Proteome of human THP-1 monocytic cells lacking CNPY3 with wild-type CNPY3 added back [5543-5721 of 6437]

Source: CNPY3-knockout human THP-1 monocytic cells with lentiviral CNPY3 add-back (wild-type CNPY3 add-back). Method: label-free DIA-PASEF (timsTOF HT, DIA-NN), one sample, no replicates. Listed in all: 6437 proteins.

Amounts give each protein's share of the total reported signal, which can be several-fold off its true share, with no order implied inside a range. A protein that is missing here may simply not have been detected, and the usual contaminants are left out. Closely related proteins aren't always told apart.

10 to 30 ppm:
ABHD15 (Protein ABHD15); ABHD5 (1-acylglycerol-3-phosphate O-acyltransferase ABHD5); AMACR (Alpha-methylacyl-CoA racemase); AMFR (E3 ubiquitin-protein ligase AMFR); ANKRD52 (Serine/threonine-protein phosphatase 6 regulatory ankyrin repeat subunit C); ANO10 (Anoctamin-10); ANXA3 (Annexin A3); ARHGEF11 (Rho guanine nucleotide exchange factor 11); ARSA (Arylsulfatase A); ASB1 (Ankyrin repeat and SOCS box protein 1); ATRX (Transcriptional regulator ATRX); AZI2 (5-azacytidine-induced protein 2); BANP (Protein BANP); BRD7 (Bromodomain-containing protein 7); CCDC117 (Coiled-coil domain-containing protein 117); CCDC88C (Protein Daple); CCDC91 (Coiled-coil domain-containing protein 91).
CCNB2 (G2/mitotic-specific cyclin-B2); CCP110 (Centriolar coiled-coil protein of 110 kDa); CD46 (Membrane cofactor protein); CENPF (Centromere protein F); CEP44 (Centrosomal protein of 44 kDa); CETN3 (Centrin-3); CLN5 (Bis(monoacylglycero)phosphate synthase CLN5); CMIP (C-Maf-inducing protein); COL23A1 (Collagen alpha-1(XXIII) chain); COQ4 (Ubiquinone biosynthesis protein COQ4 homolog, mitochondrial); COX16 (Cytochrome c oxidase assembly protein COX16 homolog, mitochondrial); CUEDC2 (CUE domain-containing protein 2); CWF19L2 (CWF19-like protein 2); DCP1B (mRNA-decapping enzyme 1B); DGCR8 (Microprocessor complex subunit DGCR8); DNAJB14 (DnaJ homolog subfamily B member 14); DNAJC14 (DnaJ homolog subfamily C member 14).
DOCK5 (Dedicator of cytokinesis protein 5); DTWD1 (tRNA-uridine aminocarboxypropyltransferase 1); DTX3L (E3 ubiquitin-protein ligase DTX3L); DUS1L (tRNA-dihydrouridine(16/17) synthase [NAD(P)(+)]-like); E2F4 (Transcription factor E2F4); EI24 (Etoposide-induced protein 2.4 homolog); EPC2 (Enhancer of polycomb homolog 2); EPG5 (Ectopic P granules protein 5 homolog); ERCC1 (DNA excision repair protein ERCC-1); ERCC6L (DNA excision repair protein ERCC-6-like); ERF (ETS domain-containing transcription factor ERF); ETNK1 (Ethanolamine kinase 1); EXOG (Nuclease EXOG, mitochondrial); FAM234A (Protein FAM234A); FBXO3 (F-box only protein 3); FBXO9 (F-box only protein 9); FBXW11 (F-box/WD repeat-containing protein 11).
FIGNL1 (Fidgetin-like protein 1); FLCN (Folliculin); FMC1 (Protein FMC1 homolog); GAB2 (GRB2-associated-binding protein 2); GABPB1 (GA-binding protein subunit beta-1); GALNS (N-acetylgalactosamine-6-sulfatase); GGA3 (ADP-ribosylation factor-binding protein GGA3); GGT7 (Glutathione hydrolase 7); GLUD2 (Glutamate dehydrogenase 2, mitochondrial); GOLGA4 (Golgin subfamily A member 4); GPC3 (Glypican-3); HASPIN (Serine/threonine-protein kinase haspin); HECA (Headcase protein homolog); HERC2 (E3 ubiquitin-protein ligase HERC2); HMMR (Hyaluronan mediated motility receptor); IFRD1 (Interferon-related developmental regulator 1); INO80 (Chromatin-remodeling ATPase INO80).
ITFG2 (KICSTOR complex protein ITFG2); KANSL2 (KAT8 regulatory NSL complex subunit 2); KDM5B (Lysine-specific demethylase 5B); LRRC20 (Leucine-rich repeat-containing protein 20); MAN1A2 (Mannosyl-oligosaccharide 1,2-alpha-mannosidase IB); MAN2A2 (Alpha-mannosidase 2x); MED26 (Mediator of RNA polymerase II transcription subunit 26); MED9 (Mediator of RNA polymerase II transcription subunit 9); MFGE8 (Lactadherin); MIER3 (Mesoderm induction early response protein 3); MKRN1 (E3 ubiquitin-protein ligase makorin-1); MLC1 (Membrane protein MLC1); MLKL (Mixed lineage kinase domain-like protein); MRM1 (rRNA methyltransferase 1, mitochondrial); MTMR1 (Phosphatidylinositol-3-phosphate phosphatase MTMR1); MTMR2 (Phosphatidylinositol-3,5-bisphosphate 3-phosphatase MTMR2); MTRF1L (Peptide chain release factor 1-like, mitochondrial).
MYO1B (Unconventional myosin-Ib); N4BP2 (NEDD4-binding protein 2); NCF2 (Neutrophil cytosol factor 2); NCOA2 (Nuclear receptor coactivator 2); NDUFAF5 (Arginine-hydroxylase NDUFAF5, mitochondrial); NF1 (Neurofibromin); NFIX (Nuclear factor 1 X-type); NFKBIE (NF-kappa-B inhibitor epsilon); NRGN (Neurogranin); NSD1 (Histone-lysine N-methyltransferase, H3 lysine-36 specific); NUDT12 (NAD-capped RNA hydrolase NUDT12); OBI1 (ORC ubiquitin ligase 1); ODR4 (Protein odr-4 homolog); OIP5 (Protein Mis18-beta); OTULINL (Inactive ubiquitin thioesterase OTULINL); OXR1 (Oxidation resistance protein 1); PAFAH2 (Platelet-activating factor acetylhydrolase 2, cytoplasmic).
PALM2AKAP2 (PALM2-AKAP2 fusion protein); PARP12 (Protein mono-ADP-ribosyltransferase PARP12); PARS2 (Probable proline--tRNA ligase, mitochondrial); PHACTR4 (Phosphatase and actin regulator 4); PHF2 (Lysine-specific demethylase PHF2); PIAS4 (E3 SUMO-protein ligase PIAS4); PIK3C2A (Phosphatidylinositol 4-phosphate 3-kinase C2 domain-containing subunit alpha); PKNOX1 (Homeobox protein PKNOX1); PLA2G15 (Lysosomal phospholipase A and acyltransferase); PLOD2 (Procollagen-lysine,2-oxoglutarate 5-dioxygenase 2); PNPLA2 (Patatin-like phospholipase domain-containing protein 2); POC5 (Centrosomal protein POC5); PPM1D (Protein phosphatase 1D); PPP1R3D (Protein phosphatase 1 regulatory subunit 3D); PRKCI (Protein kinase C iota type); PRKRIP1 (PRKR-interacting protein 1); PTCD1 (Pentatricopeptide repeat-containing protein 1, mitochondrial).
RAPGEF1 (Rap guanine nucleotide exchange factor 1); RBM38 (RNA-binding protein 38); RBPMS (RNA-binding protein with multiple splicing); RFLNB (Refilin-B); RNASEH1 (Ribonuclease H1); RNF146 (E3 ubiquitin-protein ligase RNF146); RNF220 (E3 ubiquitin-protein ligase RNF220); RNPC3 (RNA-binding region-containing protein 3); RPAP2 (Putative RNA polymerase II subunit B1 CTD phosphatase RPAP2); RUSC1 (AP-4 complex accessory subunit RUSC1); S100A1 (Protein S100-A1); SETX (Probable helicase senataxin); SGO1 (Shugoshin 1); SHOX2 (Short stature homeobox protein 2); SHPRH (E3 ubiquitin-protein ligase SHPRH); SIN3B (Paired amphipathic helix protein Sin3b); SIRT6 (NAD-dependent protein deacylase sirtuin-6).
SLC11A2 (Natural resistance-associated macrophage protein 2); SLC35E1 (Solute carrier family 35 member E1); SPECC1L (Cytospin-A); STK17B (Serine/threonine-protein kinase 17B); STX11 (Syntaxin-11); TAB2 (TGF-beta-activated kinase 1 and MAP3K7-binding protein 2); TADA3 (Transcriptional adapter 3); TAF10 (Transcription initiation factor TFIID subunit 10); TAF1A (TATA box-binding protein-associated factor RNA polymerase I subunit A); TAF6L (TAF6-like RNA polymerase II p300/CBP-associated factor-associated factor 65 kDa subunit 6L); TANK (TRAF family member-associated NF-kappa-B activator); THEM6 (Protein THEM6); TLE4 (Transducin-like enhancer protein 4); TM7SF3 (Transmembrane 7 superfamily member 3); TMEM179B (Transmembrane protein 179B); TRANK1 (TPR and ankyrin repeat-containing protein 1); TRIM38 (E3 ubiquitin-protein ligase TRIM38).
TRUB2 (Pseudouridylate synthase TRUB2, mitochondrial); TSC22D1 (TSC22 domain family protein 1); TUBB1 (Tubulin beta-1 chain); TUT7 (Terminal uridylyltransferase 7); TWNK (Twinkle mtDNA helicase); TYW5 (tRNA wybutosine-synthesizing protein 5); UEVLD (Ubiquitin-conjugating enzyme E2 variant 3); USP42 (Ubiquitin carboxyl-terminal hydrolase 42); VAMP3 (Vesicle-associated membrane protein 3); VGLL4 (Transcription cofactor vestigial-like protein 4); VPS72 (Vacuolar protein sorting-associated protein 72 homolog); WDR47 (WD repeat-containing protein 47); WDR59 (GATOR2 complex protein WDR59); WDR7 (WD repeat-containing protein 7); XYLT2 (Xylosyltransferase 2); ZBED1 (E3 SUMO-protein ligase ZBED1); ZBTB11 (Zinc finger and BTB domain-containing protein 11).
ZFC3H1 (Zinc finger C3H1 domain-containing protein); ZFY/ZFX (Zinc finger Y-chromosomal protein); ZNF525 (Zinc finger protein 525); ZNF526 (Zinc finger protein 526); ZNF581 (Zinc finger protein 581); ZNF609 (Zinc finger protein 609); ZNF627 (Zinc finger protein 627); ZNF646 (Zinc finger protein 646); ZNF701 (Zinc finger protein 701).